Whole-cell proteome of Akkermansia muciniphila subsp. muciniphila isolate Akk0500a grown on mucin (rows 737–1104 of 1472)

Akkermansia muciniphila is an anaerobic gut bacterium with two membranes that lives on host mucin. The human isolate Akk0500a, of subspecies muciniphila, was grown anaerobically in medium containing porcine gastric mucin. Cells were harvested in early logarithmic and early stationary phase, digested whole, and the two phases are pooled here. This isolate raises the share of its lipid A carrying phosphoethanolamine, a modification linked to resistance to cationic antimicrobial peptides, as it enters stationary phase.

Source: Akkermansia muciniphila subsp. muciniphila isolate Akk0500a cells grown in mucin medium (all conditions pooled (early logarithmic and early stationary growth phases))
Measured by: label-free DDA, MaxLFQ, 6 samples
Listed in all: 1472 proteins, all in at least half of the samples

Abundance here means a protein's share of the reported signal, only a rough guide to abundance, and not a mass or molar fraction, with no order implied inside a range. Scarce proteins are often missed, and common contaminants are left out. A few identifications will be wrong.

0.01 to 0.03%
Amuc_0003 – ABC transporter related
Amuc_0006 – DUF4340 domain-containing protein
Amuc_0009 – Bifunctional chorismate mutase/prephenate dehydratase
Amuc_0018 – Xylose isomerase
Amuc_0019 – Peptidase M28 domain-containing protein
Amuc_0055 – ABC transporter related
Amuc_0060 – Alpha-N-acetylglucosaminidase
Amuc_0068 – 2-C-methyl-D-erythritol 4-phosphate cytidylyltransferase
Amuc_0072 – Metallophosphoesterase
Amuc_0078 – Serine/threonine protein kinase
Amuc_0080 – non-specific serine/threonine protein kinase
Amuc_0082 – Uncharacterized protein
Amuc_0085 – Thiamine biosynthesis protein ThiS
Amuc_0102 – Efflux transporter, RND family, MFP subunit
Amuc_0106 – Beta-lactamase
Amuc_0117 – Agmatine deiminase
Amuc_0118 – Uncharacterized protein
Amuc_0119 – PDZ domain-containing protein
Amuc_0124 – Sialate O-acetylesterase domain-containing protein
Amuc_0128 – DNA topoisomerase (ATP-hydrolyzing)
Amuc_0149 – Metallophosphoesterase
Amuc_0161 – Mammalian cell entry related domain protein
Amuc_0168 – O-antigen ligase-related domain-containing protein
Amuc_0176 – Peptidase S1 and S6 chymotrypsin/Hap
Amuc_0177 – peptidoglycan glycosyltransferase
Amuc_0182 – ABC transporter permease
Amuc_0194 – Alpha/beta hydrolase
Amuc_0196 – Serine/threonine protein kinase
Amuc_0202 – Oxaloacetate decarboxylase gamma chain
Amuc_0214 – Thiamine pyrophosphate protein TPP binding domain protein
Amuc_0219 – Efflux transporter, RND family, MFP subunit
Amuc_0238 – Beta-lactamase domain protein
Amuc_0254 – Xylose isomerase domain protein TIM barrel
Amuc_0264 – Metal dependent phosphohydrolase
Amuc_0278 – NUDIX hydrolase
Amuc_0286 – Biopolymer transporter ExbD
Amuc_0287 – MotA/TolQ/ExbB proton channel
Amuc_0332 – Uncharacterized protein
Amuc_0334 – FtsX-like permease family protein
Amuc_0340 – CMP/dCMP deaminase zinc-binding
Amuc_0370 – Uncharacterized protein
Amuc_0378 – Redoxin domain protein
Amuc_0380 – HlyC/CorC family transporter
Amuc_0381 – HlyC/CorC family transporter
Amuc_0391 – Peptidase M23
Amuc_0396 – Type I phosphodiesterase/nucleotide pyrophosphatase
Amuc_0403 – ABC transporter related
Amuc_0409 – Putative substrate-binding protein of aliphatic sulfonate ABC transporter
Amuc_0430 – CinA-like protein
Amuc_0441 – Nucleoside-diphosphate sugar epimerase
Amuc_0466 – TPR repeat-containing protein
Amuc_0470 – cysteine desulfurase
Amuc_0473 – Aspartyl protease
Amuc_0474 – 3-deoxy-D-manno-octulosonic acid transferase
Amuc_0475 – Methyltransferase
Amuc_0489 – SufBD protein
Amuc_0501 – TDP-4-keto-6-deoxy-D-glucose transaminase
Amuc_0504 – DUF5069 domain-containing protein
Amuc_0515 – ErfK/YbiS/YcfS/YnhG family protein
Amuc_0517 – Raffinose synthase
Amuc_0527 – Serine acetyltransferase
Amuc_0552 – indole-3-glycerol-phosphate synthase
Amuc_0561 – Sun protein
Amuc_0571 – MazG family protein
Amuc_0589 – Serine/threonine protein kinase
Amuc_0609 – Lipopolysaccharide-assembly
Amuc_0648 – Beta-lactamase domain protein
Amuc_0679 – ABC transporter related
Amuc_0690 – Peptidase C39-like domain-containing protein
Amuc_0695 – Squalene cyclase C-terminal domain-containing protein
Amuc_0718 – phosphoglycolate phosphatase
Amuc_0725 – Methylated-DNA--protein-cysteine methyltransferase
Amuc_0726 – FHA domain containing protein
Amuc_0758 – Uncharacterized protein
Amuc_0807 – TrkA-N domain protein
Amuc_0808 – RNA helicase
Amuc_0811 – DNA polymerase III, delta subunit
Amuc_0820 – ErfK/YbiS/YcfS/YnhG family protein
Amuc_0826 – Uncharacterized protein
Amuc_0840 – Sulfate transporter
Amuc_0856 – YidE/YbjL duplication
Amuc_0870 – Alkaline phosphatase
Amuc_0878 – Beta-lactamase domain protein
Amuc_0910 – Transcriptional regulator, LysR family
Amuc_0913 – Corrinoid adenosyltransferase
Amuc_0914 – Cupin 2 conserved barrel domain protein
Amuc_0919 – Chromosome partition protein Smc
Amuc_0937 – Metal dependent phosphohydrolase
Amuc_0953 – Sulfatase
Amuc_0961 – DUF362 domain-containing protein
Amuc_0963 – ABC transporter related
Amuc_0977 – LysM domain-containing protein
Amuc_0987 – Uncharacterized protein
Amuc_1022 – Lipolytic protein G-D-S-L family
Amuc_1034 – Uncharacterized protein
Amuc_1039 – Outer membrane autotransporter barrel domain protein
Amuc_1047 – Preprotein translocase, SecE subunit
Amuc_1055 – Methylenetetrahydrofolate reductase
Amuc_1059 – Acriflavin resistance protein
Amuc_1063 – Ankyrin
Amuc_1072 – UDP-galactopyranose mutase
Amuc_1094 – ROK family protein
Amuc_1110 – Two component transcriptional regulator, winged helix family
Amuc_1116 – Type-4 uracil-DNA glycosylase
Amuc_1117 – Biotin and thiamin synthesis associated
Amuc_1175 – Band 7 protein
Amuc_1176 – TIGR01777 family protein
Amuc_1182 – Sulfatase
Amuc_1188 – Uncharacterized protein
Amuc_1194 – DNA topoisomerase (ATP-hydrolyzing)
Amuc_1202 – Lipocalin-like domain-containing protein
Amuc_1204 – Magnesium transport protein CorA
Amuc_1217 – Lipoprotein
Amuc_1241 – Glycosyl transferase family 51
Amuc_1252 – Glutamine synthetase catalytic region
Amuc_1253 – Glutamate synthase
Amuc_1261 – Putative glucose-6-phosphate 1-epimerase
Amuc_1267 – Uncharacterized protein
Amuc_1274 – Uncharacterized protein
Amuc_1290 – Formylglycine-generating enzyme family protein
Amuc_1291 – Putative surface layer protein, with cytochrome c domain
Amuc_1296 – ABC transporter related
Amuc_1343 – DUF5117 domain-containing protein
Amuc_1385 – Uncharacterized protein
Amuc_1420 – Glycoside hydrolase family 97 protein
Amuc_1426 – Uncharacterized protein
Amuc_1462 – phosphoglycolate phosphatase
Amuc_1464 – Squalene/phytoene synthase
Amuc_1485 – Uncharacterized protein
Amuc_1486 – Lipoprotein
Amuc_1487 – Aminotransferase class I and II
Amuc_1489 – Guanylate kinase
Amuc_1490 – TrkA-C domain protein
Amuc_1493 – DUF5666 domain-containing protein
Amuc_1504 – AMP nucleosidase
Amuc_1517 – RNA polymerase, sigma-24 subunit, ECF subfamily
Amuc_1541 – Lipid A biosynthesis acyltransferase
Amuc_1558 – Zinc metalloprotease
Amuc_1571 – Peptidase M22 glycoprotease
Amuc_1575 – DEAD/DEAH box helicase domain protein
Amuc_1579 – DUF4038 domain-containing protein
Amuc_1583 – Prepilin-type N-terminal cleavage/methylation domain-containing protein
Amuc_1594 – NCAIR mutase (PurE)-related protein-like protein
Amuc_1601 – Uncharacterized protein
Amuc_1637 – Alpha amylase catalytic region
Amuc_1655 – Sulfatase
Amuc_1667 – Glycoside hydrolase family 2 sugar binding
Amuc_1688 – Amidohydrolase
Amuc_1689 – Dihydrolipoyl dehydrogenase
Amuc_1690 – Nucleotidyltransferase substrate binding protein, HI0074 family
Amuc_1697 – protein-tyrosine-phosphatase
Amuc_1707 – Type I phosphodiesterase/nucleotide pyrophosphatase
Amuc_1716 – Tetratricopeptide TPR_2 repeat protein
Amuc_1720 – AMP-dependent synthetase and ligase
Amuc_1728 – Two component transcriptional regulator, winged helix family
Amuc_1731 – Uncharacterized protein
Amuc_1756 – Phosphoenolpyruvate-protein phosphotransferase
Amuc_1760 – ABC transporter related
Amuc_1763 – Pyridoxal phosphate homeostasis protein
Amuc_1775 – Aldo/keto reductase
Amuc_1777 – von Willebrand factor type A
Amuc_1778 – von Willebrand factor type A
Amuc_1779 – DUF4381 domain-containing protein
Amuc_1780 – DUF58 domain-containing protein
Amuc_1786 – DUF3592 domain-containing protein
Amuc_1788 – Sulfatase-modifying factor enzyme-like domain-containing protein
Amuc_1806 – Carboxymuconolactone decarboxylase
Amuc_1825 – Hemolysin A
Amuc_1828 – Uncharacterized protein
Amuc_1838 – Metal-sensitive transcriptional repressor
Amuc_1851 – Oligopeptide/dipeptide ABC transporter, ATPase subunit
Amuc_1852 – Oligopeptide/dipeptide ABC transporter, ATPase subunit
Amuc_1853 – Extracellular solute-binding protein family 5
Amuc_1883 – Beta-lactamase domain protein
Amuc_1904 – DUF4398 domain-containing protein
Amuc_1910 – Uncharacterized protein
Amuc_1924 – beta-N-acetylhexosaminidase
Amuc_1936 – Uncharacterized protein
Amuc_1940 – YbjN domain-containing protein
Amuc_1961 – Methionine synthase
Amuc_1964 – Homoserine dehydrogenase
Amuc_1967 – Thioredoxin domain
Amuc_1969 – Uncharacterized protein
Amuc_1988 – Uncharacterized protein
Amuc_1994 – Serine/threonine protein kinase
Amuc_2010 – HNH Cas9-type domain-containing protein
Amuc_2017 – Uncharacterized phage-associated protein-like protein
Amuc_2030 – Transporter, hydrophobe/amphiphile efflux-1 (HAE1) family
Amuc_2031 – Dihydrofolate reductase
Amuc_2046 – Phosphoesterase
Amuc_2049 – Chloride channel core
Amuc_2076 – Cell divisionFtsK/SpoIIIE
Amuc_2078 – non-specific protein-tyrosine kinase
Amuc_2101 – RbsD or FucU transport
Amuc_2108 – Glycoside hydrolase family 16
Amuc_2122 – Glycosyl transferase family 51
Amuc_2128 – Hydrogenase (NiFe) small subunit HydA
Amuc_2129 – Nickel-dependent hydrogenase large subunit
Amuc_2146 – 6-carboxy-5,6,7,8-tetrahydropterin synthase
Amuc_2147 – DUF3313 domain-containing protein
Amuc_2155 – Uncharacterized protein
Amuc_2160 – Uncharacterized protein
Amuc_2168 – Tetratricopeptide TPR_2 repeat protein
aroA – 3-phosphoshikimate 1-carboxyvinyltransferase
aroC – Chorismate synthase
aroE – Shikimate dehydrogenase (NADP(+))
aroK – Shikimate kinase
atpC – ATP synthase epsilon chain
atpF – ATP synthase subunit b
atpG – ATP synthase gamma chain
bioB – Biotin synthase
bioD – ATP-dependent dethiobiotin synthetase BioD
coaD – Phosphopantetheine adenylyltransferase
dxs – 1-deoxy-D-xylulose-5-phosphate synthase
fcl – GDP-L-fucose synthase
fmt – Methionyl-tRNA formyltransferase
folE2 – GTP cyclohydrolase FolE2
glaA – Alpha-1,3-galactosidase A
hemL – Glutamate-1-semialdehyde 2,1-aminomutase
hprK – HPr kinase/phosphorylase
infA – Translation initiation factor IF-1
lipA – Lipoyl synthase
lspA – Lipoprotein signal peptidase
menG – Demethylmenaquinone methyltransferase
metXA – Homoserine O-acetyltransferase
msrB – Multifunctional fusion protein
murF – UDP-N-acetylmuramoyl-tripeptide--D-alanyl-D-alanine ligase
mutS – DNA mismatch repair protein MutS
nadE – Glutamine-dependent NAD(+) synthetase
polA – DNA polymerase I
prmC – Release factor glutamine methyltransferase
proA – Gamma-glutamyl phosphate reductase
purE – N5-carboxyaminoimidazole ribonucleotide mutase
pyrC – Dihydroorotase
queA – S-adenosylmethionine:tRNA ribosyltransferase-isomerase
queC – 7-cyano-7-deazaguanine synthase
rbfA – Ribosome-binding factor A
rnr – Ribonuclease R
secY – Protein translocase subunit SecY
tgt – Queuine tRNA-ribosyltransferase
thiG – Thiazole synthase
thyA – Thymidylate synthase
truB – tRNA pseudouridine synthase B

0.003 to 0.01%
Amuc_0008 – Pseudouridine synthase
Amuc_0027 – Replication-associated recombination protein A
Amuc_0053 – Periplasmic solute binding protein
Amuc_0075 – PfkB domain protein
Amuc_0090 – Hydroxymethylbilane synthase
Amuc_0120 – AI-2E family transporter
Amuc_0135 – Conserved hypothetical membrane protein
Amuc_0136 – VWFA domain-containing protein
Amuc_0160 – ABC transporter related
Amuc_0167 – PpiC-type peptidyl-prolyl cis-trans isomerase
Amuc_0178 – DNA recombination protein RmuC
Amuc_0179 – phosphoglycolate phosphatase
Amuc_0187 – Peptidase M28
Amuc_0191 – DUF1573 domain-containing protein
Amuc_0209 – dTDP-glucose 4,6-dehydratase
Amuc_0225 – Sel1 domain protein repeat-containing protein
Amuc_0241 – Sel1 domain protein repeat-containing protein
Amuc_0252 – GYF domain-containing protein
Amuc_0284 – Uncharacterized protein
Amuc_0292 – DUF4332 domain-containing protein
Amuc_0299 – Uncharacterized protein
Amuc_0311 – histidine kinase
Amuc_0361 – ABC transporter related
Amuc_0444 – Serine-type D-Ala-D-Ala carboxypeptidase
Amuc_0460 – Uncharacterized protein
Amuc_0461 – PDZ/DHR/GLGF domain protein
Amuc_0465 – Peptidase M23
Amuc_0471 – Phosphopantothenate--cysteine ligase
Amuc_0478 – Polyphosphate kinase-2-related domain-containing protein
Amuc_0556 – Regulatory protein, FmdB family
Amuc_0565 – Sulfatase
Amuc_0568 – Thioesterase superfamily protein
Amuc_0652 – Peptidoglycan glycosyltransferase
Amuc_0664 – N-acetylmuramoyl-L-alanine amidase
Amuc_0671 – 3-dehydroquinate synthase
Amuc_0684 – Transcriptional regulator, HxlR family
Amuc_0743 – Lipoprotein
Amuc_0755 – Glycosyl transferase family 9
Amuc_0760 – Fucosyltransferase C-terminal domain-containing protein
Amuc_0775 – Thioesterase superfamily protein
Amuc_0779 – Nuclease (SNase domain protein)
Amuc_0822 – TatD-related deoxyribonuclease
Amuc_0837 – Sialate O-acetylesterase domain-containing protein
Amuc_0846 – Coagulation factor 5/8 type domain protein
Amuc_0873 – Amino acid-binding ACT
Amuc_0884 – DUF1009 domain-containing protein
Amuc_0889 – Efflux transporter, RND family, MFP subunit
Amuc_0893 – Beta-lactamase-inhibitor-like PepSY-like domain-containing protein
Amuc_0894 – Peptidase membrane zinc metallopeptidase putative
Amuc_0971 – DNA 3'-5' helicase
Amuc_0986 – Succinate dehydrogenase (Or fumarate reductase) cytochrome b subunit, b558 family
Amuc_1065 – Uncharacterized protein
Amuc_1076 – Glycosyltransferase-like protein
Amuc_1081 – Calcineurin-like phosphoesterase domain-containing protein
Amuc_1118 – Sulfatase
Amuc_1128 – Uncharacterized protein
Amuc_1143 – YD repeat protein
Amuc_1168 – ABC transporter related
Amuc_1191 – Putative pre-16S rRNA nuclease
Amuc_1268 – L-serine dehydratase
Amuc_1275 – Ig-like domain-containing protein
Amuc_1279 – Metallophosphoesterase
Amuc_1315 – DUF1848 domain-containing protein
Amuc_1320 – MscS Mechanosensitive ion channel
Amuc_1402 – Hydrogenase expression/formation protein HypE
Amuc_1412 – Uncharacterized protein
Amuc_1421 – non-specific serine/threonine protein kinase
Amuc_1423 – SLA1 homology domain-containing protein
Amuc_1425 – Kelch repeat-containing protein
Amuc_1455 – Uncharacterized protein
Amuc_1461 – Ribosomal RNA small subunit methyltransferase E
Amuc_1466 – FAD linked oxidase domain protein
Amuc_1477 – 4-hydroxythreonine-4-phosphate dehydrogenase
Amuc_1509 – HAD-superfamily hydrolase, subfamily IA, variant 3
Amuc_1510 – Permease YjgP/YjgQ family protein
Amuc_1512 – OmpA/MotB domain protein
Amuc_1527 – Aldo/keto reductase
Amuc_1537 – Outer membrane autotransporter barrel domain protein
Amuc_1544 – Lipolytic protein G-D-S-L family
Amuc_1567 – Methylated-DNA--protein-cysteine methyltransferase
Amuc_1574 – Putative tRNA (cytidine(34)-2'-O)-methyltransferase
Amuc_1627 – D-alanyl-D-alanine dipeptidase
Amuc_1633 – Helicase ATP-dependent domain protein
Amuc_1635 – Thioredoxin domain-containing protein
Amuc_1640 – DUF374 domain-containing protein
Amuc_1673 – Regulatory protein GntR HTH
Amuc_1678 – Adenosylcobinamide kinase
Amuc_1692 – Dihydrolipoyllysine-residue succinyltransferase
Amuc_1695 – Cytochrome bd ubiquinol oxidase subunit I
Amuc_1747 – Cytidyltransferase-related domain protein
Amuc_1752 – PEGA domain-containing protein
Amuc_1800 – 2,5-didehydrogluconate reductase
Amuc_1812 – Alpha amylase catalytic region
Amuc_1943 – Tetratricopeptide TPR_2 repeat protein
Amuc_1944 – 6-phosphogluconate dehydrogenase NAD-binding
Amuc_1985 – MFS transporter
Amuc_2012 – Transcriptional regulator, BadM/Rrf2 family
Amuc_2033 – Cardiolipin synthase
Amuc_2040 – oligopeptidase A
Amuc_2043 – RND efflux system, outer membrane lipoprotein, NodT family
Amuc_2054 – C_GCAxxG_C_C family protein
Amuc_2102 – cysteine-S-conjugate beta-lyase
Amuc_2130 – Cytochrome B561
Amuc_2131 – Hydrogenase maturation protease
Amuc_2159 – D-ribose pyranase
Amuc_2173 – Redoxin domain protein
Amuc_2174 – TfoX domain protein
Amuc_2178 – Amino-acid N-acetyltransferase
coaX – Type III pantothenate kinase
dacA – Diadenylate cyclase
larC – Pyridinium-3,5-bisthiocarboxylic acid mononucleotide nickel insertion protein
lgt – Phosphatidylglycerol--prolipoprotein diacylglyceryl transferase
menD – 2-succinyl-5-enolpyruvyl-6-hydroxy-3-cyclohexene-1-carboxylate synthase
mnmA – tRNA-specific 2-thiouridylase MnmA
mnmE – tRNA modification GTPase MnmE
nnrD – ADP-dependent (S)-NAD(P)H-hydrate dehydratase
pepT – Peptidase T
rlmN – Probable dual-specificity RNA methyltransferase RlmN
rnc – Ribonuclease 3
rsgA – Small ribosomal subunit biogenesis GTPase RsgA
ruvB – Holliday junction branch migration complex subunit RuvB
tatC – Sec-independent protein translocase protein TatC
trmB – tRNA (guanine-N(7)-)-methyltransferase
uppP – Undecaprenyl-diphosphatase
xseB – Exodeoxyribonuclease 7 small subunit